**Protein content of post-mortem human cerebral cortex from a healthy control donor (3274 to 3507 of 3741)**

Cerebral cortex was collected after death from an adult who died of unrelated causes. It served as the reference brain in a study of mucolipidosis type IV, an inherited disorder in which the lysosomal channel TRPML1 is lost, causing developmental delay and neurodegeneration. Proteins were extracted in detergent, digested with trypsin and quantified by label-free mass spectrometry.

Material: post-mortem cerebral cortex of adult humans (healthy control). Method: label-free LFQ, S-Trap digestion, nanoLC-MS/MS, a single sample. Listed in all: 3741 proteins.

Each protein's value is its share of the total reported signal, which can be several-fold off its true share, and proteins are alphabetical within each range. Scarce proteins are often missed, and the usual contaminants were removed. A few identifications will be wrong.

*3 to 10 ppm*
• ABCB8 (Mitochondrial potassium channel ATP-binding subunit)
• ABCF2 (ATP-binding cassette sub-family F member 2)
• ABHD17B (Alpha/beta hydrolase domain-containing protein 17B)
• ABTB3 (Ankyrin repeat- and BTB/POZ domain-containing protein 3)
• ACSL1 (Long-chain-fatty-acid--CoA ligase 1)
• ACTBL2 (Beta-actin-like protein 2)
• ADCK5 (Uncharacterized aarF domain-containing protein kinase 5)
• ADGRB1 (Adhesion G protein-coupled receptor B1)
• ADI1 (Acireductone dioxygenase)
• AGPAT1 (1-acyl-sn-glycerol-3-phosphate acyltransferase alpha)
• AGPS (Alkyldihydroxyacetonephosphate synthase, peroxisomal)
• AGTPBP1 (Cytosolic carboxypeptidase 1)
• AHSG (Alpha-2-HS-glycoprotein)
• AKAP10 (A-kinase anchor protein 10, mitochondrial)
• AKR1C2 (Aldo-keto reductase family 1 member C2)
• ALG1 (Chitobiosyldiphosphodolichol beta-mannosyltransferase)
• ARHGEF10L (Rho guanine nucleotide exchange factor 10-like protein)
• ARL6 (ADP-ribosylation factor-like protein 6)
• ARPC1B (Actin-related protein 2/3 complex subunit 1B)
• ARPIN (Arpin)
• ARRB2 (Beta-arrestin-2)
• ASAP2 (Arf-GAP with SH3 domain, ANK repeat and PH domain-containing protein 2)
• ATE1 (Arginyl-tRNA--protein transferase 1)
• ATG16L1 (Autophagy-related protein 16-1)
• ATXN2 (Ataxin-2)
• BAALC (Brain and acute leukemia cytoplasmic protein)
• BORCS5 (BLOC-1-related complex subunit 5)
• C1orf198 (Uncharacterized protein C1orf198)
• CAD (Multifunctional protein CAD)
• CALCOCO1 (Calcium-binding and coiled-coil domain-containing protein 1)
• CAVIN2 (Caveolae-associated protein 2)
• CBX1 (Chromobox protein homolog 1)
• CC2D1A (Coiled-coil and C2 domain-containing protein 1A)
• CELF1 (CUGBP Elav-like family member 1)
• CHMP4A (Charged multivesicular body protein 4a)
• CLCN6 (H(+)/Cl(-) exchange transporter 6)
• COMMD5 (COMM domain-containing protein 5)
• CSK (Tyrosine-protein kinase CSK)
• CTPS2 (CTP synthase 2)
• DAP3 (Small ribosomal subunit protein mS29)
• DDX3X (ATP-dependent RNA helicase DDX3X)
• DEK (Protein DEK)
• DENND10/DENND10P1 (DENN domain-containing protein 10)
• DIS3 (Exosome complex exonuclease RRP44)
• DOCK7 (Dedicator of cytokinesis protein 7)
• DRAP1 (Dr1-associated corepressor)
• EDC4 (Enhancer of mRNA-decapping protein 4)
• EIF2A (Eukaryotic translation initiation factor 2A)
• EIF2B3 (Translation initiation factor eIF2B subunit gamma)
• ELP1 (Elongator complex protein 1)
• EML1 (Echinoderm microtubule-associated protein-like 1)
• ERAP1 (Endoplasmic reticulum aminopeptidase 1)
• ERLEC1 (Endoplasmic reticulum lectin 1)
• FAAH (Fatty-acid amide hydrolase 1)
• FAM118B (Protein FAM118B)
• FBXO3 (F-box only protein 3)
• FBXO41 (F-box only protein 41)
• FNBP1L (Formin-binding protein 1-like)
• GABRA3 (Gamma-aminobutyric acid receptor subunit alpha-3)
• GABRD (Gamma-aminobutyric acid receptor subunit delta)
• GBF1 (Golgi-specific brefeldin A-resistance guanine nucleotide exchange factor 1)
• GFPT1 (Glutamine--fructose-6-phosphate aminotransferase [isomerizing] 1)
• GGT5 (Glutathione hydrolase 5 proenzyme)
• GHDC (GH3 domain-containing protein)
• GIMAP4 (GTPase IMAP family member 4)
• GNS (N-acetylglucosamine-6-sulfatase)
• GOLGA7B (Golgin subfamily A member 7B)
• HCN2 (Potassium/sodium hyperpolarization-activated cyclic nucleotide-gated channel 2)
• HDAC6 (Protein deacetylase HDAC6)
• HIF1AN (Hypoxia-inducible factor 1-alpha inhibitor)
• HMGN2 (Non-histone chromosomal protein HMG-17)
• HNRNPLL (Heterogeneous nuclear ribonucleoprotein L-like)
• HTATSF1 (17S U2 SnRNP complex component HTATSF1)
• IL1RAPL1 (Interleukin-1 receptor accessory protein-like 1)
• ITGB8 (Integrin beta-8)
• ITM2C (Integral membrane protein 2C)
• JCAD (Junctional cadherin 5-associated protein)
• KCND2 (A-type voltage-gated potassium channel KCND2)
• KDSR (3-ketodihydrosphingosine reductase)
• KIAA1191 (Putative monooxygenase p33MONOX)
• KIT (Mast/stem cell growth factor receptor Kit)
• KLK6 (Kallikrein-6)
• LAMA4 (Laminin subunit alpha-4)
• LGALS8 (Galectin-8)
• LIMA1 (LIM domain and actin-binding protein 1)
• LRRC20 (Leucine-rich repeat-containing protein 20)
• LRRC8E (Volume-regulated anion channel subunit LRRC8E)
• LUM (Lumican)
• LYN (Tyrosine-protein kinase Lyn)
• MACROD2 (ADP-ribose glycohydrolase MACROD2)
• MAP1LC3B/MAP1LC3B2 (Microtubule-associated protein 1 light chain 3 beta)
• MAP2K6 (Dual specificity mitogen-activated protein kinase kinase 6)
• MAP3K7 (Mitogen-activated protein kinase kinase kinase 7)
• MAP4K3 (Mitogen-activated protein kinase kinase kinase kinase 3)
• MAP7 (Ensconsin)
• MAST3 (Microtubule-associated serine/threonine-protein kinase 3)
• MCF2L (Guanine nucleotide exchange factor DBS)
• MMAA (Methylmalonic aciduria type A protein, mitochondrial)
• MRPL1 (Large ribosomal subunit protein uL1m)
• MRPL28 (Large ribosomal subunit protein bL28m)
• MRPS14 (Small ribosomal subunit protein uS14m)
• MRPS5 (Small ribosomal subunit protein uS5m)
• MRRF (Ribosome-recycling factor, mitochondrial)
• MTA1 (Metastasis-associated protein MTA1)
• MTAP (S-methyl-5'-thioadenosine phosphorylase)
• MYCBP2 (E3 ubiquitin-protein ligase MYCBP2)
• MYH7B (Myosin-7B)
• NAA35 (N-alpha-acetyltransferase 35, NatC auxiliary subunit)
• NACAD (NAC-alpha domain-containing protein 1)
• NAPEPLD (N-acyl-phosphatidylethanolamine-hydrolyzing phospholipase D)
• NASP (Nuclear autoantigenic sperm protein)
• NCK1 (SH2/SH3 adapter protein NCK1)
• NCOA5 (Nuclear receptor coactivator 5)
• NEMF (Ribosome quality control complex subunit NEMF)
• NLGN4Y/NLGN4X (Neuroligin-4, Y-linked)
• NOLC1 (Nucleolar and coiled-body phosphoprotein 1)
• NOS1 (Nitric oxide synthase 1)
• NRIP3 (Nuclear receptor-interacting protein 3)
• NSUN2 (RNA cytosine C(5)-methyltransferase NSUN2)
• NT5C3A (Cytosolic 5'-nucleotidase 3A)
• NUCB2 (Nucleobindin-2)
• NUDT11/NUDT10 (Diphosphoinositol polyphosphate phosphohydrolase 3-beta)
• NUP155 (Nuclear pore complex protein Nup155)
• NUP50 (Nuclear pore complex protein Nup50)
• NUP54 (Nucleoporin p54)
• OLFM2 (Noelin-2)
• OPLAH (5-oxoprolinase)
• OTUD7B (OTU domain-containing protein 7B)
• OXSM (3-oxoacyl-[acyl-carrier-protein] synthase, mitochondrial)
• PABPN1 (Polyadenylate-binding protein 2)
• PACS2 (Phosphofurin acidic cluster sorting protein 2)
• PAK5 (Serine/threonine-protein kinase PAK 5)
• PARS2 (Probable proline--tRNA ligase, mitochondrial)
• PEX11B (Peroxisomal membrane protein 11B)
• PHKA1 (Phosphorylase b kinase regulatory subunit alpha, skeletal muscle isoform)
• PI16 (Peptidase inhibitor 16)
• PITPNM2 (Membrane-associated phosphatidylinositol transfer protein 2)
• PKP2 (Plakophilin-2)
• PLEKHA6 (Pleckstrin homology domain-containing family A member 6)
• PLPPR4 (Phospholipid phosphatase-related protein type 4)
• POLDIP2 (Polymerase delta-interacting protein 2)
• POLR2E (DNA-directed RNA polymerases I, II, and III subunit RPABC1)
• POLRMT (DNA-directed RNA polymerase, mitochondrial)
• PPP1R8 (Nuclear inhibitor of protein phosphatase 1)
• PPP2R2B (Serine/threonine-protein phosphatase 2A 55 kDa regulatory subunit B beta isoform)
• PPP2R5B (Serine/threonine-protein phosphatase 2A 56 kDa regulatory subunit beta isoform)
• PPP4R3A (Serine/threonine-protein phosphatase 4 regulatory subunit 3A)
• PRICKLE2 (Prickle-like protein 2)
• PRKAB2 (5'-AMP-activated protein kinase subunit beta-2)
• PRKAG1 (5'-AMP-activated protein kinase subunit gamma-1)
• PRKCI (Protein kinase C iota type)
• PRKG1 (cGMP-dependent protein kinase 1)
• PRPF3 (U4/U6 small nuclear ribonucleoprotein Prp3)
• PRRC2A (Protein PRRC2A)
• PRRC2C (Protein PRRC2C)
• PSD2 (PH and SEC7 domain-containing protein 2)
• PTBP1 (Polypyrimidine tract-binding protein 1)
• PYM1 (Partner of Y14 and mago)
• RAB11FIP2 (Rab11 family-interacting protein 2)
• RBBP7 (Histone-binding protein RBBP7)
• RBM39 (RNA-binding protein 39)
• RBP7 (Retinoid-binding protein 7)
• RCC2 (Protein RCC2)
• RELA (Transcription factor p65)
• REPS1 (RalBP1-associated Eps domain-containing protein 1)
• RNF214 (RING finger protein 214)
• RNF40 (E3 ubiquitin-protein ligase BRE1B)
• RNF7 (RING-box protein 2)
• ROBO2 (Roundabout homolog 2)
• RPS6KA2 (Ribosomal protein S6 kinase alpha-2)
• RPS6KA3 (Ribosomal protein S6 kinase alpha-3)
• RRAS (Ras-related protein R-Ras)
• RSL1D1 (Ribosomal L1 domain-containing protein 1)
• RUFY2 (RUN and FYVE domain-containing protein 2)
• SAT2 (Thialysine N-epsilon-acetyltransferase)
• SCRN2 (Secernin-2)
• SEC24B (Protein transport protein Sec24B)
• SEH1L (Nucleoporin SEH1)
• SEZ6L2 (Seizure 6-like protein 2)
• SF3B5 (Splicing factor 3B subunit 5)
• SGCD (Delta-sarcoglycan)
• SHROOM2 (Protein Shroom2)
• SKIC3 (Superkiller complex protein 3)
• SLC35F6 (Solute carrier family 35 member F6)
• SLC43A2 (Large neutral amino acids transporter small subunit 4)
• SMARCA5 (SWI/SNF-related matrix-associated actin-dependent regulator of chromatin subfamily A member 5)
• SMARCD1 (SWI/SNF-related matrix-associated actin-dependent regulator of chromatin subfamily D member 1)
• SMC3 (Structural maintenance of chromosomes protein 3)
• SMPD3 (Sphingomyelin phosphodiesterase 3)
• SMU1 (WD40 repeat-containing protein SMU1)
• SNAPIN (SNARE-associated protein Snapin)
• SNRPB2 (U2 small nuclear ribonucleoprotein B'')
• SNTB2 (Beta-2-syntrophin)
• SNX15 (Sorting nexin-15)
• SNX18 (Sorting nexin-18)
• SPG21 (Maspardin)
• SPIRE1 (Protein spire homolog 1)
• SPP1 (Osteopontin)
• SPTA1 (Spectrin alpha chain, erythrocytic 1)
• SRP19 (Signal recognition particle 19 kDa protein)
• SRR (Serine racemase)
• STK11 (Serine/threonine-protein kinase STK11)
• STK24 (Serine/threonine-protein kinase 24)
• SUPV3L1 (ATP-dependent RNA helicase SUPV3L1, mitochondrial)
• TAOK2 (Serine/threonine-protein kinase TAO2)
• TATDN1 (Deoxyribonuclease TATDN1)
• TAX1BP3 (Tax1-binding protein 3)
• TBC1D4 (TBC1 domain family member 4)
• TGOLN2 (Trans-Golgi network integral membrane protein 2)
• THEM6 (Protein THEM6)
• TM9SF2 (Transmembrane 9 superfamily member 2)
• TMA7 (Translation machinery-associated protein 7)
• TMED4 (Transmembrane emp24 domain-containing protein 4)
• TMEM106B (Transmembrane protein 106B)
• TMEM109 (Voltage-gated monoatomic cation channel TMEM109)
• TMEM192 (Transmembrane protein 192)
• TRPV2 (Transient receptor potential cation channel subfamily V member 2)
• TSC1 (Hamartin)
• TTBK1 (Tau-tubulin kinase 1)
• TTC9 (Tetratricopeptide repeat protein 9A)
• TUBB6 (Tubulin beta-6 chain)
• TUBGCP2 (Gamma-tubulin complex component 2)
• TUBGCP3 (Gamma-tubulin complex component 3)
• UBR1 (E3 ubiquitin-protein ligase UBR1)
• UBR3 (E3 ubiquitin-protein ligase UBR3)
• UFSP2 (Ufm1-specific protease 2)
• UNG (Uracil-DNA glycosylase)
• UNK (RING finger protein unkempt homolog)
• UROD (Uroporphyrinogen decarboxylase)
• UVRAG (UV radiation resistance-associated gene protein)
• VWA5A (von Willebrand factor A domain-containing protein 5A)
• WDR82 (WD repeat-containing protein 82)
• WDR91 (WD repeat-containing protein 91)
• ZNF512 (Zinc finger protein 512)